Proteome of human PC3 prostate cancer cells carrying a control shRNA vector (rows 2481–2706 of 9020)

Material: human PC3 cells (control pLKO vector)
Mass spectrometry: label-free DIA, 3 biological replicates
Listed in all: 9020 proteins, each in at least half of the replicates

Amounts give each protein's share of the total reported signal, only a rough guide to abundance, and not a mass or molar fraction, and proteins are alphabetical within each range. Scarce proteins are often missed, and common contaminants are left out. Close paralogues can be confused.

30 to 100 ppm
gene	protein_name
ABCC1	Multidrug resistance-associated protein 1
ACSL1	Long-chain-fatty-acid--CoA ligase 1
ACSS2	Acetyl-coenzyme A synthetase, cytoplasmic
AIDA	Axin interactor, dorsalization-associated protein
ALDH4A1	Delta-1-pyrroline-5-carboxylate dehydrogenase, mitochondrial
ALDH5A1	Succinate-semialdehyde dehydrogenase, mitochondrial
ALDH6A1	Methylmalonate-semialdehyde/malonate-semialdehyde dehydrogenase [acylating], mitochondrial
ANO10	Anoctamin-10
APLP2	Amyloid beta precursor like protein 2
ARFGAP3	ADP-ribosylation factor GTPase-activating protein 3
ARFIP1	Arfaptin-1
ARMC1	Armadillo repeat-containing protein 1
ATG16L1	Autophagy-related protein 16-1
ATP13A1	Endoplasmic reticulum transmembrane helix translocase
ATP6V1H	V-type proton ATPase subunit H
ATPAF1	ATP synthase mitochondrial F1 complex assembly factor 1
AVEN	Cell death regulator Aven
BAG3	BAG family molecular chaperone regulator 3
BCKDHA	2-oxoisovalerate dehydrogenase subunit alpha, mitochondrial
BIN1	Myc box-dependent-interacting protein 1
BUD13	BUD13 homolog
CASP8	Caspase-8
CC2D1A	Coiled-coil and C2 domain-containing protein 1A
CCAR1	Cell division cycle and apoptosis regulator protein 1
CDA	Cytidine deaminase
CDC23	Cell division cycle protein 23 homolog
CFAP20	Cilia- and flagella-associated protein 20
CHMP7	Charged multivesicular body protein 7
CIP2A	Protein CIP2A
CISD2	CDGSH iron-sulfur domain-containing protein 2
CLPB	Mitochondrial disaggregase
CLPX	ATP-dependent clpX-like chaperone, mitochondrial
CMAS	N-acylneuraminate cytidylyltransferase
COA4	Cytochrome c oxidase assembly factor 4 homolog, mitochondrial
COG2	Conserved oligomeric Golgi complex subunit 2
COG7	Conserved oligomeric Golgi complex subunit 7
CORO1A	Coronin-1A
COX20	Cytochrome c oxidase assembly protein COX20, mitochondrial
CPD	Carboxypeptidase D
CTDSPL2	CTD small phosphatase-like protein 2
CUL3	Cullin-3
CWF19L1	CWF19-like protein 1
DAB2	Disabled homolog 2
DCTN5	Dynactin subunit 5
DEGS1	Sphingolipid delta(4)-desaturase DES1
DENND4C	DENN domain-containing protein 4C
DNAAF10	Dynein axonemal assembly factor 10
DOCK7	Dedicator of cytokinesis protein 7
ECHDC1	Ethylmalonyl-CoA decarboxylase
EI24	Etoposide-induced protein 2.4 homolog
EIF2B2	Translation initiation factor eIF2B subunit beta
EIF2B4	Translation initiation factor eIF2B subunit delta
EIF4E2	Eukaryotic translation initiation factor 4E type 2
ELMO2	Engulfment and cell motility protein 2
ELMOD2	ELMO domain-containing protein 2
ENPP4	Bis(5'-adenosyl)-triphosphatase ENPP4
EXOC7	Exocyst complex component 7
EXOSC10	Exosome complex component 10
EXOSC4	Exosome complex component RRP41
EXOSC9	Exosome complex component RRP45
FAM114A1	Protein NOXP20
FAM91A1	Protein FAM91A1
FBLIM1	Filamin-binding LIM protein 1
FDFT1	Squalene synthase
FKBP15	FK506-binding protein 15
FN3K	Fructosamine-3-kinase
FN3KRP	Ketosamine-3-kinase
FOCAD	Focadhesin
FRYL	Protein furry homolog-like
FUCA1	Tissue alpha-L-fucosidase
FUNDC2	FUN14 domain-containing protein 2
FXR2	RNA-binding protein FXR2
GATAD2B	Transcriptional repressor p66-beta
GBA1	Lysosomal acid glucosylceramidase
GGH	Gamma-glutamyl hydrolase
GIGYF2	GRB10-interacting GYF protein 2
GLG1	Golgi apparatus protein 1
GNAI3	Guanine nucleotide-binding protein G(i) subunit alpha-3
GOLPH3	Golgi phosphoprotein 3
HACL1	2-hydroxyacyl-CoA lyase 1
HEATR5A	HEAT repeat-containing protein 5A
HLTF	Helicase-like transcription factor
HMBS	Porphobilinogen deaminase
HPS6	BLOC-2 complex member HPS6
IFT25	Intraflagellar transport protein 25 homolog
IMP3	U3 small nucleolar ribonucleoprotein protein IMP3
IMP4	U3 small nucleolar ribonucleoprotein protein IMP4
IMPDH1	Inosine-5'-monophosphate dehydrogenase 1
INPP1	Inositol polyphosphate 1-phosphatase
INTS11	Integrator complex subunit 11
ITPK1	Inositol-tetrakisphosphate 1-kinase
JAGN1	Protein jagunal homolog 1
JUP	Junction plakoglobin
KDM1A	Lysine-specific histone demethylase 1A
KDSR	3-ketodihydrosphingosine reductase
LCLAT1	Lysocardiolipin acyltransferase 1
LMAN2L	VIP36-like protein
LRP10	Low-density lipoprotein receptor-related protein 10
LRRC8A	Volume-regulated anion channel subunit LRRC8A
LSM1	U6 snRNA-associated Sm-like protein LSm1
LTN1	E3 ubiquitin-protein ligase listerin
LYPLA2	Acyl-protein thioesterase 2
LZTFL1	Leucine zipper transcription factor-like protein 1
MCCC2	Methylcrotonoyl-CoA carboxylase beta chain, mitochondrial
MEPCE	7SK snRNA methylphosphate capping enzyme
MICAL2	[F-actin]-monooxygenase MICAL2
MRE11	Double-strand break repair protein MRE11
MRPL14	Large ribosomal subunit protein uL14m
MRPL15	Large ribosomal subunit protein uL15m
MRPL18	Large ribosomal subunit protein uL18m
MRPL45	Large ribosomal subunit protein mL45
MRPS2	Small ribosomal subunit protein uS2m
MRPS5	Small ribosomal subunit protein uS5m
MVK	Mevalonate kinase
NAA10	N-alpha-acetyltransferase 10
NAA30	N-alpha-acetyltransferase 30
NDUFB3	NADH dehydrogenase [ubiquinone] 1 beta subcomplex subunit 3
NDUFB8	NADH dehydrogenase [ubiquinone] 1 beta subcomplex subunit 8, mitochondrial
NDUFS4	NADH dehydrogenase [ubiquinone] iron-sulfur protein 4, mitochondrial
NDUFV3	NADH dehydrogenase [ubiquinone] flavoprotein 3, mitochondrial
NEU1	Sialidase-1
NFKB2	Nuclear factor NF-kappa-B p100 subunit
NFU1	NFU1 iron-sulfur cluster scaffold homolog, mitochondrial
NOC3L	Nucleolar complex protein 3 homolog
NOC4L	Nucleolar complex protein 4 homolog
NOL10	Nucleolar protein 10
NPTN	Neuroplastin
NUDT2	Bis(5'-nucleosyl)-tetraphosphatase [asymmetrical]
NUP210	Nuclear pore membrane glycoprotein 210
NUP35	Nucleoporin NUP35
PAF1	RNA polymerase II-associated factor 1 homolog
PC	Pyruvate carboxylase, mitochondrial
PCID2	PCI domain-containing protein 2
PCYT1A	Choline-phosphate cytidylyltransferase A
PHF6	PHD finger protein 6
PIGT	GPI-anchor transamidase component PIGT
PIP4K2A	Phosphatidylinositol 5-phosphate 4-kinase type-2 alpha
PITPNA	Phosphatidylinositol transfer protein alpha isoform
PLAU	Urokinase-type plasminogen activator
PLCB4	1-phosphatidylinositol 4,5-bisphosphate phosphodiesterase beta-4
PLCXD3	PI-PLC X domain-containing protein 3
PNPLA6	Patatin-like phospholipase domain-containing protein 6
POLR1F	DNA-directed RNA polymerase I subunit RPA43
POMGNT2	Protein O-linked-mannose beta-1,4-N-acetylglucosaminyltransferase 2
PPAN	Suppressor of SWI4 1 homolog
PPIC	Peptidyl-prolyl cis-trans isomerase C
PPOX	Protoporphyrinogen oxidase
PPP1R10	Serine/threonine-protein phosphatase 1 regulatory subunit 10
PPP1R2	Protein phosphatase inhibitor 2
PPP1R9B	Neurabin-2
PRKAA1	5'-AMP-activated protein kinase catalytic subunit alpha-1
PRORP	Mitochondrial ribonuclease P catalytic subunit
PRPF38A	Pre-mRNA-splicing factor 38A
PSMB8	Proteasome subunit beta type-8
PSME4	Proteasome activator complex subunit 4
PTBP3	Polypyrimidine tract-binding protein 3
PTPN12	Tyrosine-protein phosphatase non-receptor type 12
PTRH2	Peptidyl-tRNA hydrolase 2, mitochondrial
RAB3GAP1	Rab3 GTPase-activating protein catalytic subunit
RAB9A	Ras-related protein Rab-9A
RASA1	Ras GTPase-activating protein 1
RBPMS	RNA-binding protein with multiple splicing
RIOK3	Serine/threonine-protein kinase RIO3
RIPK2	Receptor-interacting serine/threonine-protein kinase 2
RNASEH2C	Ribonuclease H2 subunit C
RP2	Protein XRP2
SBF1	Myotubularin-related protein 5
SEC14L2	SEC14-like protein 2
SEC24A	Protein transport protein Sec24A
SEC24B	Protein transport protein Sec24B
SEMA7A	Semaphorin-7A
SENP3	Sentrin-specific protease 3
SERINC3	Serine incorporator 3
SH3GL1	Endophilin-A2
SH3KBP1	SH3 domain-containing kinase-binding protein 1
SIRT3	NAD-dependent protein deacetylase sirtuin-3, mitochondrial
SLC16A1	Monocarboxylate transporter 1
SLC25A6	ADP/ATP translocase 3
SLC4A1AP	Kanadaptin
SLCO4A1	Solute carrier organic anion transporter family member 4A1
SMARCB1	SWI/SNF-related matrix-associated actin-dependent regulator of chromatin subfamily B member 1
SMC4	Structural maintenance of chromosomes protein 4
SOD2	Superoxide dismutase [Mn], mitochondrial
SORBS3	Vinexin
SPTLC1	Serine palmitoyltransferase 1
SQLE	Squalene monooxygenase
STAM	Signal transducing adapter molecule 1
STK10	Serine/threonine-protein kinase 10
STK38	Serine/threonine-protein kinase 38
STRIP1	Striatin-interacting protein 1
TCEAL3	Transcription elongation factor A protein-like 3
TFB1M	Dimethyladenosine transferase 1, mitochondrial
THOC5	THO complex subunit 5
TIMM10B	Mitochondrial import inner membrane translocase subunit Tim10 B
TM9SF4	Transmembrane 9 superfamily member 4
TMED2	Transmembrane emp24 domain-containing protein 2
TMED5	Transmembrane emp24 domain-containing protein 5
TNKS1BP1	182 kDa tankyrase-1-binding protein
TOMM5	Mitochondrial import receptor subunit TOM5 homolog
TP53I3	Quinone oxidoreductase PIG3
TPR	Nucleoprotein TPR
TPRKB	EKC/KEOPS complex subunit TPRKB
TRAPPC8	Trafficking protein particle complex subunit 8
TUBGCP2	Gamma-tubulin complex component 2
UBASH3B	Ubiquitin-associated and SH3 domain-containing protein B
UBE3A	Ubiquitin-protein ligase E3A
UBQLN4	Ubiquilin-4
UCKL1	Uridine-cytidine kinase-like 1
USP15	Ubiquitin carboxyl-terminal hydrolase 15
USP8	Ubiquitin carboxyl-terminal hydrolase 8
UTP14A	U3 small nucleolar RNA-associated protein 14 homolog A
UTP18	U3 small nucleolar RNA-associated protein 18 homolog
VAMP7	Vesicle-associated membrane protein 7
VMP1	Vacuole membrane protein 1
VPS16	Vacuolar protein sorting-associated protein 16 homolog
WASH6P	WAS protein family homolog 6
WDCP	WD repeat and coiled-coil-containing protein
WDR6	tRNA (34-2'-O)-methyltransferase regulator WDR6
WDR89	WD repeat-containing protein 89
XPO4	Exportin-4
YTHDC1	YTH domain-containing protein 1
YTHDF1	YTH domain-containing family protein 1
ZC3HAV1	Zinc finger CCCH-type antiviral protein 1
ZFAND1	AN1-type zinc finger protein 1
ZFR	Zinc finger RNA-binding protein
ZNF326	DBIRD complex subunit ZNF326